60S ribosomal protein L12, putative (Tc00.1047053511071.171) in Trypanosoma cruzi [Q4DHZ9]

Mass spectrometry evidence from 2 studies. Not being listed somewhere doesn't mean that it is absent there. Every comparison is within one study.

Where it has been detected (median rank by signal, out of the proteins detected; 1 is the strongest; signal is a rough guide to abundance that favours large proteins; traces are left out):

cultured cells — #89 of 1900 (1 study)
cultured cells — #220 of 2600 (2 studies, 160 to 270)
cultured cells (Trypanosoma cruzi with Rattus norvegicus) — #1000 of 3100 (1 study)

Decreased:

Trypanosoma cruzi Sylvio X10 metacyclic trypomastigotes purified from culture vs Trypanosoma cruzi Sylvio X10 epimastigotes from axenic culture | metacyclic trypomastigotes vs epimastigotes | 3.1× (n=4)
Trypanosoma cruzi Sylvio X10 amastigotes purified from infected H9-C2 cardiomyocyte cultures vs Trypanosoma cruzi Sylvio X10 epimastigotes from axenic culture | amastigotes vs epimastigotes | 3.7× (n=4)
Trypanosoma cruzi Sylvio X10 cell culture-derived trypomastigotes from infected H9-C2 cardiomyocyte cultures vs Trypanosoma cruzi Sylvio X10 epimastigotes from axenic culture | cell-derived trypomastigotes vs epimastigotes | 1.6× (n=4)